puuB (Gamma-glutamylputrescine oxidase) in Pseudomonas putida

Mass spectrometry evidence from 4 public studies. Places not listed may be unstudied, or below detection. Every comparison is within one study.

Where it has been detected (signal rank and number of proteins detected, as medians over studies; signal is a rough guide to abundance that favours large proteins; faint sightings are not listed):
* cultured cells  #1200 of 2400 (4 studies, 980 to 2000)

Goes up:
* L-malate added to D-alanine vs D-alanine alone — engineered Pseudomonas putida KT2440 strain grown in M9 minimal medium — 1.5x (n=3)
* isoprenol vs no isoprenol — Pseudomonas putida KT2440 strain HGL0496 cultured in M9 glucose medium — 2.7x (n=3)
* isoprenol vs no isoprenol — Pseudomonas putida KT2440 strain HGL0500 cultured in M9 glucose medium — 2.4x (n=3)
* isoprenol vs no isoprenol — Pseudomonas putida KT2440 strain HGL0638 cultured in M9 glucose medium — 1.8x (n=3)

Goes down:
* p-coumarate added to D-alanine and L-malate vs D-alanine and L-malate alone — engineered Pseudomonas putida KT2440 strain grown in M9 minimal medium — 1.9x (n=3)